Plasmodium falciparum Isocitrate dehydrogenase (PF3D7_1345700)

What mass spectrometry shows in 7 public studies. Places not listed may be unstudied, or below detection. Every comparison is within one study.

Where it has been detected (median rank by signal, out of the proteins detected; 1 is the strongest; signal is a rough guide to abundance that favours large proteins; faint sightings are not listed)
  asexual blood stage (Plasmodium falciparum with Homo sapiens) — no. 330 of 5900 (1 study)
  cultured cells — no. 320 of 3800 (2 studies, 260 to 390)
  cultured cells (Plasmodium falciparum with Homo sapiens) — no. 260 of 2500 (1 study)
  stage V gametocytes — no. 310 of 2300 (1 study)
  gametocytes — no. 630 of 4300 (1 study)

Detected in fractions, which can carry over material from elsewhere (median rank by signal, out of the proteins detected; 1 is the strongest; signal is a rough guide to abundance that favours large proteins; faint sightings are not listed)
  gametocytes, 35-45% sucrose fraction — no. 230 of 1700 (1 study)
  gametocytes, 25-35% sucrose fraction — no. 250 of 1600 (1 study)
  gametocytes, 45-60% sucrose fraction — no. 260 of 1700 (1 study)

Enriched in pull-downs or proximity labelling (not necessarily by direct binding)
  Pfs230-FLAG pull-down vs wild-type (untagged) pull-down [anti-FLAG pull-downs from stage V gametocytes of Plasmodium falciparum NF54/iGP2]: 2.3-fold (n=3)